Apis mellifera Fatty acid binding protein (FABP)

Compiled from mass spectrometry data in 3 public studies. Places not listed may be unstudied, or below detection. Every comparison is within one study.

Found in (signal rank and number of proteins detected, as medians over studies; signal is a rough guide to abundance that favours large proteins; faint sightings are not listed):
antenna | #20 of 380 (1 study)
sperm | #230 of 3400 (1 study)
whole body | #220 of 1700 (1 study)